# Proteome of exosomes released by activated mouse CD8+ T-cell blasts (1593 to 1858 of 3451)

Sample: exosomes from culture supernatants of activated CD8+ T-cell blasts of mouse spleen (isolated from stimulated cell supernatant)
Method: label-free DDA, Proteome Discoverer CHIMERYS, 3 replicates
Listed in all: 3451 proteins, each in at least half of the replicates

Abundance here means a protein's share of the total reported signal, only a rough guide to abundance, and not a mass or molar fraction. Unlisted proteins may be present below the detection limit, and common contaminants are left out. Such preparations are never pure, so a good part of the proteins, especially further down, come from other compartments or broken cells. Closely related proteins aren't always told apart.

| Rank | Gene name | Accession | Protein name | Share (ppm) |
| --- | --- | --- | --- | --- |
| 1593 | Cstb | Q62426 | Cystatin-B | 30 |
| 1594 | Ddx24 | Q9ESV0 | ATP-dependent RNA helicase DDX24 | 30 |
| 1595 | Apex1 | P28352 | DNA repair nuclease/redox regulator APEX1 | 30 |
| 1596 | B4galt1 | P15535 | Beta-1,4-galactosyltransferase 1 | 30 |
| 1597 | Sec63 | Q8VHE0 | Translocation protein SEC63 homolog | 30 |
| 1598 | Slc9a9 | Q8BZ00 | Sodium/hydrogen exchanger 9 | 30 |
| 1599 | Stk39 | Q9Z1W9 | STE20/SPS1-related proline-alanine-rich protein kinase | 29 |
| 1600 | Acadvl | P50544 | Very long-chain specific acyl-CoA dehydrogenase, mitochondrial | 29 |
| 1601 | Nfkb2 | Q9WTK5 | Nuclear factor NF-kappa-B p100 subunit | 29 |
| 1602 | Pfkfb4 | Q6DTY7 | 6-phosphofructo-2-kinase/fructose-2,6-bisphosphatase 4 | 29 |
| 1603 | Sf3b2 | Q3UJB0 | Splicing factor 3B subunit 2 | 29 |
| 1604 | Cops7b | Q8BV13 | COP9 signalosome complex subunit 7b | 29 |
| 1605 | F2rl3 | O88634 | Proteinase-activated receptor 4 | 29 |
| 1606 | Alad | P10518 | Delta-aminolevulinic acid dehydratase | 29 |
| 1607 | Smarca4 | Q3TKT4 | SWI/SNF-related matrix-associated actin-dependent regulator of chromatin subfamily A member 4 | 29 |
| 1608 | Stx6 | Q9JKK1 | Syntaxin-6 | 29 |
| 1609 | Hspbp1 | Q99P31 | Hsp70-binding protein 1 | 29 |
| 1610 | Vps37c | Q8R105 | Vacuolar protein sorting-associated protein 37C | 29 |
| 1611 | Ncapd2 | Q8K2Z4 | Condensin complex subunit 1 | 29 |
| 1612 | Usp25 | P57080 | Ubiquitin carboxyl-terminal hydrolase 25 | 29 |
| 1613 | Naa50 | Q6PGB6 | N-alpha-acetyltransferase 50 | 29 |
| 1614 | Snu13 | Q9D0T1 | NHP2-like protein 1 | 29 |
| 1615 | Gzmc | P08882 | Granzyme C | 29 |
| 1616 | Akr7a2 | Q8CG76 | Aflatoxin B1 aldehyde reductase member 2 | 29 |
| 1617 | Cbx3 | P23198 | Chromobox protein homolog 3 | 29 |
| 1618 | Ptpn23 | Q6PB44 | Tyrosine-protein phosphatase non-receptor type 23 | 29 |
| 1619 | Abl1 | P00520 | Tyrosine-protein kinase ABL1 | 29 |
| 1620 | Gpx4 | O70325 | Phospholipid hydroperoxide glutathione peroxidase GPX4 | 28 |
| 1621 | Snrpa | Q62189 | U1 small nuclear ribonucleoprotein A | 28 |
| 1622 | Pola2 | P33611 | DNA polymerase alpha subunit B | 28 |
| 1623 | Atp10a | O54827 | Phospholipid-transporting ATPase VA | 28 |
| 1624 | Zdhhc18 | Q5Y5T2 | Palmitoyltransferase ZDHHC18 | 28 |
| 1625 | Tbl3 | Q8C4J7 | Transducin beta-like protein 3 | 28 |
| 1626 | Ap1g2 | O88512 | AP-1 complex subunit gamma-like 2 | 28 |
| 1627 | Taok1 | Q5F2E8 | Serine/threonine-protein kinase TAO1 | 28 |
| 1628 | Ak2 | Q9WTP6 | Adenylate kinase 2, mitochondrial | 28 |
| 1629 | Tacc3 | Q9JJ11 | Transforming acidic coiled-coil-containing protein 3 | 28 |
| 1630 | Mcts1 | Q9DB27 | Malignant T-cell-amplified sequence 1 | 28 |
| 1631 | Rab4b | Q91ZR1 | Ras-related protein Rab-4B | 28 |
| 1632 | Rbm19 | Q8R3C6 | Probable RNA-binding protein 19 | 28 |
| 1633 | Vdac3 | Q60931 | Non-selective voltage-gated ion channel VDAC3 | 28 |
| 1634 | Mrto4 | Q9D0I8 | mRNA turnover protein 4 homolog | 28 |
| 1635 | Cisd2 | Q9CQB5 | CDGSH iron-sulfur domain-containing protein 2 | 28 |
| 1636 | Khnyn | Q80U38 | Protein KHNYN | 28 |
| 1637 | P2rx7 | Q9Z1M0 | P2X purinoceptor 7 | 28 |
| 1638 | Gar1 | Q9CY66 | H/ACA ribonucleoprotein complex subunit 1 | 28 |
| 1639 | Dek | Q7TNV0 | Protein DEK | 28 |
| 1640 | Gimap9 | G3X987 | GTPase IMAP family member 9 | 28 |
| 1641 | Arhgap11a | Q80Y19 | Rho GTPase-activating protein 11A | 28 |
| 1642 | Ipo4 | Q8VI75 | Importin-4 | 28 |
| 1643 | Atl3 | Q91YH5 | Atlastin-3 | 28 |
| 1644 | Tbcd | Q8BYA0 | Tubulin-specific chaperone D | 28 |
| 1645 | Kat2a | Q9JHD2 | Histone acetyltransferase KAT2A | 28 |
| 1646 | Osbp | Q3B7Z2 | Oxysterol-binding protein 1 | 28 |
| 1647 | Aimp2 | Q8R010 | Aminoacyl tRNA synthase complex-interacting multifunctional protein 2 | 27 |
| 1648 | Aph1a | Q8BVF7 | Gamma-secretase subunit APH-1A | 27 |
| 1649 | Slc7a6 | Q8BGK6 | Y+L amino acid transporter 2 | 27 |
| 1650 | Unc13d | B2RUP2 | Protein unc-13 homolog D | 27 |
| 1651 | Snap29 | Q9ERB0 | Synaptosomal-associated protein 29 | 27 |
| 1652 | Senp3 | Q9EP97 | Sentrin-specific protease 3 | 27 |
| 1653 | Lnpk | Q7TQ95 | Endoplasmic reticulum junction formation protein lunapark | 27 |
| 1654 | Atp13a3 | Q5XF89 | Polyamine-transporting ATPase 13A3 | 27 |
| 1655 | Mtmr12 | Q80TA6 | Myotubularin-related protein 12 | 27 |
| 1656 | Cyfip1 | Q7TMB8 | Cytoplasmic FMR1-interacting protein 1 | 27 |
| 1657 | Itih5 | Q8BJD1 | Inter-alpha-trypsin inhibitor heavy chain H5 | 27 |
| 1658 | Bccip | Q9CWI3 | BRCA2 and CDKN1A-interacting protein | 27 |
| 1659 | Kctd3 | Q8BFX3 | BTB/POZ domain-containing protein KCTD3 | 27 |
| 1660 | Rbm5 | Q91YE7 | RNA-binding protein 5 | 27 |
| 1661 | Prkag1 | O54950 | 5'-AMP-activated protein kinase subunit gamma-1 | 27 |
| 1662 | Slfn1 | Q9Z0I7 | Schlafen family member 1 | 27 |
| 1663 | Sting1 | Q3TBT3 | Stimulator of interferon genes protein | 27 |
| 1664 | Impa2 | Q91UZ5 | Inositol monophosphatase 2 | 27 |
| 1665 | Dnajc2 | P54103 | DnaJ homolog subfamily C member 2 | 27 |
| 1666 | Stx8 | O88983 | Syntaxin-8 | 27 |
| 1667 | Stub1 | Q9WUD1 | E3 ubiquitin-protein ligase CHIP | 27 |
| 1668 | Rbpj | P31266 | Recombining binding protein suppressor of hairless | 27 |
| 1669 | Pgls | Q9CQ60 | 6-phosphogluconolactonase | 27 |
| 1670 | Ilf3 | Q9Z1X4 | Interleukin enhancer-binding factor 3 | 27 |
| 1671 | Nelfa | Q8BG30 | Negative elongation factor A | 27 |
| 1672 | Fkbp3 | Q62446 | Peptidyl-prolyl cis-trans isomerase FKBP3 | 27 |
| 1673 | Rdh11 | Q9QYF1 | Retinol dehydrogenase 11 | 27 |
| 1674 | Ttll12 | Q3UDE2 | Tubulin--tyrosine ligase-like protein 12 | 27 |
| 1675 | Ap4e1 | Q80V94 | AP-4 complex subunit epsilon-1 | 27 |
| 1676 | Ubac2 | Q8R1K1 | Ubiquitin-associated domain-containing protein 2 | 26 |
| 1677 | Il1rap | Q61730 | Interleukin-1 receptor accessory protein | 26 |
| 1678 | Drg2 | Q9QXB9 | Developmentally-regulated GTP-binding protein 2 | 26 |
| 1679 | Vamp3 | P63024 | Vesicle-associated membrane protein 3 | 26 |
| 1680 | Gnptab | Q69ZN6 | N-acetylglucosamine-1-phosphotransferase subunits alpha/beta | 26 |
| 1681 | Pcgf6 | Q99NA9 | Polycomb group RING finger protein 6 | 26 |
| 1682 | Ftl1 | P29391 | Ferritin light chain 1 | 26 |
| 1683 | Dennd1b | Q3U1T9 | DENN domain-containing protein 1B | 26 |
| 1684 | Plekhb2 | Q9QZC7 | Pleckstrin homology domain-containing family B member 2 | 26 |
| 1685 | Itpa | Q9D892 | Inosine triphosphate pyrophosphatase | 26 |
| 1686 | Sntb1 | Q99L88 | Beta-1-syntrophin | 26 |
| 1687 | Srp9 | P49962 | Signal recognition particle 9 kDa protein | 26 |
| 1688 | Eva1b | Q8K2Y3 | Protein eva-1 homolog B | 26 |
| 1689 | Prelid1 | Q8R107 | PRELI domain-containing protein 1, mitochondrial | 26 |
| 1690 | Arid1a | A2BH40 | AT-rich interactive domain-containing protein 1A | 26 |
| 1691 | Mrm1 | Q99J25 | rRNA methyltransferase 1, mitochondrial | 26 |
| 1692 | Sla | Q60898 | Src-like-adapter | 26 |
| 1693 | Sf3b6 | P59708 | Splicing factor 3B subunit 6 | 26 |
| 1694 | Snx12 | O70493 | Sorting nexin-12 | 26 |
| 1695 | Acadl | P51174 | Long-chain specific acyl-CoA dehydrogenase, mitochondrial | 26 |
| 1696 | Sash3 | Q8K352 | SAM and SH3 domain-containing protein 3 | 26 |
| 1697 | Cyp20a1 | Q8BKE6 | Cytochrome P450 20A1 | 26 |
| 1698 | Rrp12 | Q6P5B0 | RRP12-like protein | 26 |
| 1699 | Kif23 | E9Q5G3 | Kinesin-like protein KIF23 | 26 |
| 1700 | Ccm2 | Q8K2Y9 | Cerebral cavernous malformations protein 2 homolog | 26 |
| 1701 | Atp5po | Q9DB20 | ATP synthase peripheral stalk subunit OSCP, mitochondrial | 26 |
| 1702 | Skap1 | Q3UUV5 | Src kinase-associated phosphoprotein 1 | 25 |
| 1703 | Arl6ip1 | Q9JKW0 | ADP-ribosylation factor-like protein 6-interacting protein 1 | 25 |
| 1704 | Nutf2 | P61971 | Nuclear transport factor 2 | 25 |
| 1705 | Snrpe | P62305 | Small nuclear ribonucleoprotein E | 25 |
| 1706 | Dag1 | Q62165 | Dystroglycan 1 | 25 |
| 1707 | Uba3 | Q8C878 | NEDD8-activating enzyme E1 catalytic subunit | 25 |
| 1708 | Cd27 | P41272 | CD27 antigen | 25 |
| 1709 | Slc6a9 | P28571 | Sodium- and chloride-dependent glycine transporter 1 | 25 |
| 1710 | Tbc1d15 | Q9CXF4 | TBC1 domain family member 15 | 25 |
| 1711 | Cpn1 | Q9JJN5 | Carboxypeptidase N catalytic chain | 25 |
| 1712 | Card11 | Q8CIS0 | Caspase recruitment domain-containing protein 11 | 25 |
| 1713 | Lrrc59 | Q922Q8 | Leucine-rich repeat-containing protein 59 | 25 |
| 1714 | Pcm1 | Q9R0L6 | Pericentriolar material 1 protein | 25 |
| 1715 | Plcg1 | Q62077 | 1-phosphatidylinositol 4,5-bisphosphate phosphodiesterase gamma-1 | 25 |
| 1716 | Cd274 | Q9EP73 | Programmed cell death 1 ligand 1 | 25 |
| 1717 | Cluh | Q5SW19 | Clustered mitochondria protein homolog | 25 |
| 1718 | Mapre2 | Q8R001 | Microtubule-associated protein RP/EB family member 2 | 25 |
| 1719 | Impdh1 | P50096 | Inosine-5'-monophosphate dehydrogenase 1 | 25 |
| 1720 | Exoc6 | Q8R313 | Exocyst complex component 6 | 25 |
| 1721 | Srpk1 | O70551 | SRSF protein kinase 1 | 25 |
| 1722 | Txndc17 | Q9CQM5 | Thioredoxin domain-containing protein 17 | 25 |
| 1723 | Prpsap2 | Q8R574 | Phosphoribosyl pyrophosphate synthase-associated protein 2 | 25 |
| 1724 | Pbdc1 | Q9D0B6 | Protein PBDC1 | 25 |
| 1725 | Pmm2 | Q9Z2M7 | Phosphomannomutase 2 | 25 |
| 1726 | Ucp2 | P70406 | Dicarboxylate carrier UCP2 | 25 |
| 1727 | Cpm | Q80V42 | Carboxypeptidase M | 25 |
| 1728 | Rexo2 | Q9D8S4 | Oligoribonuclease, mitochondrial | 25 |
| 1729 | Uso1 | Q9Z1Z0 | General vesicular transport factor p115 | 25 |
| 1730 | Tomm34 | Q9CYG7 | Mitochondrial import receptor subunit TOM34 | 25 |
| 1731 | Tap1 | P21958 | Antigen peptide transporter 1 | 24 |
| 1732 | Rictor | Q6QI06 | Rapamycin-insensitive companion of mTOR | 24 |
| 1733 | Rap2a | Q80ZJ1 | Ras-related protein Rap-2a | 24 |
| 1734 | Pycard | Q9EPB4 | Apoptosis-associated speck-like protein containing a CARD | 24 |
| 1735 | Slc12a2 | P55012 | Solute carrier family 12 member 2 | 24 |
| 1736 | Traf7 | Q922B6 | E3 ubiquitin-protein ligase TRAF7 | 24 |
| 1737 | Lss | Q8BLN5 | Lanosterol synthase | 24 |
| 1738 | Cstf3 | Q99LI7 | Cleavage stimulation factor subunit 3 | 24 |
| 1739 | Pi4k2a | Q2TBE6 | Phosphatidylinositol 4-kinase type 2-alpha | 24 |
| 1740 | Pepd | Q11136 | Xaa-Pro dipeptidase | 24 |
| 1741 | Dnajb1 | Q9QYJ3 | DnaJ homolog subfamily B member 1 | 24 |
| 1742 | Gbp3 | Q61107 | Guanylate-binding protein 3 | 24 |
| 1743 | Exosc4 | Q921I9 | Exosome complex component RRP41 | 24 |
| 1744 | Smpd4 | Q6ZPR5 | Sphingomyelin phosphodiesterase 4 | 24 |
| 1745 | Ttc5 | Q99LG4 | Tetratricopeptide repeat protein 5 | 24 |
| 1746 | Thoc2 | B1AZI6 | THO complex subunit 2 | 24 |
| 1747 | Ipo9 | Q91YE6 | Importin-9 | 24 |
| 1748 | Trmt6 | Q8CE96 | tRNA (adenine(58)-N(1))-methyltransferase non-catalytic subunit TRM6 | 24 |
| 1749 | Trmt11 | Q9CWH5 | tRNA (guanine(10)-N(2))-methyltransferase TRMT11 | 24 |
| 1750 | Taf6 | Q62311 | Transcription initiation factor TFIID subunit 6 | 24 |
| 1751 | Tubal3 | Q3UX10 | Tubulin alpha chain-like 3 | 24 |
| 1752 | Pdcl3 | Q8BVF2 | Phosducin-like protein 3 | 24 |
| 1753 | Cd200 | O54901 | OX-2 membrane glycoprotein | 24 |
| 1754 | Naa25 | Q8BWZ3 | N-alpha-acetyltransferase 25, NatB auxiliary subunit | 24 |
| 1755 | Srrm2 | Q8BTI8 | Serine/arginine repetitive matrix protein 2 | 23 |
| 1756 | Pitpnm1 | O35954 | Membrane-associated phosphatidylinositol transfer protein 1 | 23 |
| 1757 | Matr3 | Q8K310 | Matrin-3 | 23 |
| 1758 | Stat3 | P42227 | Signal transducer and activator of transcription 3 | 23 |
| 1759 | Ddx17 | Q501J6 | Probable ATP-dependent RNA helicase DDX17 | 23 |
| 1760 | Suclg2 | Q9Z2I8 | Succinate--CoA ligase [GDP-forming] subunit beta, mitochondrial | 23 |
| 1761 | Lrpprc | Q6PB66 | Leucine-rich PPR motif-containing protein, mitochondrial | 23 |
| 1762 | Sar1a | P36536 | Small COPII coat GTPase SAR1A | 23 |
| 1763 | Alyref | O08583 | THO complex subunit 4 | 23 |
| 1764 | Tmem33 | Q9CR67 | Transmembrane protein 33 | 23 |
| 1765 | Ncaph | Q8C156 | Condensin complex subunit 2 | 23 |
| 1766 | Slc25a40 | Q8BGP6 | Mitochondrial glutathione transporter SLC25A40 | 23 |
| 1767 | Eif1a | Q60872 | Eukaryotic translation initiation factor 1A | 23 |
| 1768 | Hist2h2aa1 | Q6GSS7 | Histone H2A type 2-A | 23 |
| 1769 | Endod1 | Q8C522 | Endonuclease domain-containing 1 protein | 23 |
| 1770 | Nedd4l | Q8CFI0 | E3 ubiquitin-protein ligase NEDD4-like | 23 |
| 1771 | Fibp | Q9JI19 | Acidic fibroblast growth factor intracellular-binding protein | 23 |
| 1772 | Ankrd44 | B2RXR6 | Serine/threonine-protein phosphatase 6 regulatory ankyrin repeat subunit B | 23 |
| 1773 | Spata13 | Q5DU57 | Spermatogenesis-associated protein 13 | 23 |
| 1774 | Polrmt | Q8BKF1 | DNA-directed RNA polymerase, mitochondrial | 23 |
| 1775 | Crlf2 | Q8CII9 | Cytokine receptor-like factor 2 | 23 |
| 1776 | Pelp1 | Q9DBD5 | Proline-, glutamic acid- and leucine-rich protein 1 | 23 |
| 1777 | Rgs12 | Q8CGE9 | Regulator of G-protein signaling 12 | 23 |
| 1778 | Irf8 | P23611 | Interferon regulatory factor 8 | 23 |
| 1779 | Acads | Q07417 | Short-chain specific acyl-CoA dehydrogenase, mitochondrial | 23 |
| 1780 | Hexb | P20060 | Beta-hexosaminidase subunit beta | 22 |
| 1781 | Nmi | O35309 | N-myc-interactor | 22 |
| 1782 | Rad23b | P54728 | UV excision repair protein RAD23 homolog B | 22 |
| 1783 | Celf1 | P28659 | CUGBP Elav-like family member 1 | 22 |
| 1784 | Tbxa2r | P30987 | Thromboxane A2 receptor | 22 |
| 1785 | FAM120A | Q6A0A9 | Constitutive coactivator of PPAR-gamma-like protein 1 | 22 |
| 1786 | Prps2 | Q9CS42 | Ribose-phosphate pyrophosphokinase 2 | 22 |
| 1787 | Ccdc88c | Q6VGS5 | Protein Daple | 22 |
| 1788 | Tars2 | Q3UQ84 | Threonine--tRNA ligase, mitochondrial | 22 |
| 1789 | Tubb1 | A2AQ07 | Tubulin beta-1 chain | 22 |
| 1790 | Dnajb11 | Q99KV1 | DnaJ homolog subfamily B member 11 | 22 |
| 1791 | Cd93 | O89103 | Complement component C1q receptor | 22 |
| 1792 | Ahctf1 | Q8CJF7 | Protein ELYS | 22 |
| 1793 | Mlycd | Q99J39 | Malonyl-CoA decarboxylase, mitochondrial | 22 |
| 1794 | Serinc5 | Q8BHJ6 | Serine incorporator 5 | 22 |
| 1795 | Cpb2 | Q9JHH6 | Carboxypeptidase B2 | 22 |
| 1796 | Por | P37040 | NADPH--cytochrome P450 reductase | 22 |
| 1797 | Scamp2 | Q9ERN0 | Secretory carrier-associated membrane protein 2 | 22 |
| 1798 | Kif15 | Q6P9L6 | Kinesin-like protein KIF15 | 22 |
| 1799 | Rap1gds1 | E9Q912 | Rap1 GTPase-GDP dissociation stimulator 1 | 22 |
| 1800 | Acat1 | Q8QZT1 | Acetyl-CoA acetyltransferase, mitochondrial | 22 |
| 1801 | Cd81 | P35762 | CD81 antigen | 22 |
| 1802 | Ddx42 | Q810A7 | ATP-dependent RNA helicase DDX42 | 22 |
| 1803 | S1pr4 | Q9Z0L1 | Sphingosine 1-phosphate receptor 4 | 22 |
| 1804 | Ezh2 | Q61188 | Histone-lysine N-methyltransferase EZH2 | 22 |
| 1805 | Slc20a1 | Q61609 | Sodium-dependent phosphate transporter 1 | 22 |
| 1806 | Rnf149 | Q3U2C5 | E3 ubiquitin-protein ligase RNF149 | 22 |
| 1807 | F10 | O88947 | Coagulation factor X | 22 |
| 1808 | Mlkl | Q9D2Y4 | Mixed lineage kinase domain-like protein | 22 |
| 1809 | Gnl2 | Q99LH1 | Nucleolar GTP-binding protein 2 | 22 |
| 1810 | Slc25a12 | Q8BH59 | Electrogenic aspartate/glutamate antiporter SLC25A12, mitochondrial | 22 |
| 1811 | Papola | Q61183 | Poly(A) polymerase alpha | 22 |
| 1812 | Glb1 | P23780 | Beta-galactosidase | 22 |
| 1813 | Polr1b | P70700 | DNA-directed RNA polymerase I subunit RPA2 | 22 |
| 1814 | Cul2 | Q9D4H8 | Cullin-2 | 22 |
| 1815 | Usp15 | Q8R5H1 | Ubiquitin carboxyl-terminal hydrolase 15 | 22 |
| 1816 | Scrib | Q80U72 | Protein scribble homolog | 22 |
| 1817 | Rock1 | P70335 | Rho-associated protein kinase 1 | 22 |
| 1818 | Mdp1 | Q9D967 | Magnesium-dependent phosphatase 1 | 22 |
| 1819 | Numa1 | E9Q7G0 | Nuclear mitotic apparatus protein 1 | 22 |
| 1820 | Acaa1a | Q921H8 | 3-ketoacyl-CoA thiolase A, peroxisomal | 21 |
| 1821 | Aldh18a1 | Q9Z110 | Delta-1-pyrroline-5-carboxylate synthase | 21 |
| 1822 | Dapk3 | O54784 | Death-associated protein kinase 3 | 21 |
| 1823 | Myo9b | Q9QY06 | Unconventional myosin-IXb | 21 |
| 1824 | Gstt2 | Q61133 | Glutathione S-transferase theta-2 | 21 |
| 1825 | Vwa5a | Q99KC8 | von Willebrand factor A domain-containing protein 5A | 21 |
| 1826 | Npepl1 | Q6NSR8 | Probable aminopeptidase NPEPL1 | 21 |
| 1827 | Vapa | Q9WV55 | Vesicle-associated membrane protein-associated protein A | 21 |
| 1828 | Srprb | P47758 | Signal recognition particle receptor subunit beta | 21 |
| 1829 | Nudcd1 | Q6PIP5 | NudC domain-containing protein 1 | 21 |
| 1830 | Atp6v1c1 | Q9Z1G3 | V-type proton ATPase subunit C 1 | 21 |
| 1831 | Xpo6 | Q924Z6 | Exportin-6 | 21 |
| 1832 | Arl3 | Q9WUL7 | ADP-ribosylation factor-like protein 3 | 21 |
| 1833 | Myh14 | Q6URW6 | Myosin-14 | 21 |
| 1834 | Sumo2 | P61957 | Small ubiquitin-related modifier 2 | 21 |
| 1835 | Ldhb | P16125 | L-lactate dehydrogenase B chain | 21 |
| 1836 | Rpl37a | P61514 | Large ribosomal subunit protein eL43 | 21 |
| 1837 | Ube3d | Q8BX13 | E3 ubiquitin-protein ligase E3D | 21 |
| 1838 | Gbp7 | Q91Z40 | Guanylate-binding protein 7 | 21 |
| 1839 | Vps26a | P40336 | Vacuolar protein sorting-associated protein 26A | 21 |
| 1840 | Sart3 | Q9JLI8 | Spliceosome associated factor 3, U4/U6 recycling protein | 21 |
| 1841 | Ckb | Q04447 | Creatine kinase B-type | 21 |
| 1842 | Sf3a3 | Q9D554 | Splicing factor 3A subunit 3 | 21 |
| 1843 | Dhx8 | A2A4P0 | ATP-dependent RNA helicase DHX8 | 21 |
| 1844 | Add1 | Q9QYC0 | Alpha-adducin | 21 |
| 1845 | Psd4 | Q8BLR5 | PH and SEC7 domain-containing protein 4 | 21 |
| 1846 | Cpne2 | P59108 | Copine-2 | 21 |
| 1847 | Laptm5 | Q61168 | Lysosomal-associated transmembrane protein 5 | 21 |
| 1848 | Trappc5 | Q9CQA1 | Trafficking protein particle complex subunit 5 | 21 |
| 1849 | Strn | O55106 | Striatin | 21 |
| 1850 | Bcs1l | Q9CZP5 | Mitochondrial chaperone BCS1 | 21 |
| 1851 | Tpx2 | A2APB8 | Targeting protein for Xklp2 | 21 |
| 1852 | Obi1 | Q8K2Y0 | ORC ubiquitin ligase 1 | 21 |
| 1853 | Recql | Q9Z129 | ATP-dependent DNA helicase Q1 | 21 |
| 1854 | Sec13 | Q9D1M0 | Protein SEC13 homolog | 21 |
| 1855 | Gna11 | P21278 | Guanine nucleotide-binding protein subunit alpha-11 | 21 |
| 1856 | P4ha1 | Q60715 | Prolyl 4-hydroxylase subunit alpha-1 | 20 |
| 1857 | Atp6v1h | Q8BVE3 | V-type proton ATPase subunit H | 20 |
| 1858 | Dctn2 | Q99KJ8 | Dynactin subunit 2 | 20 |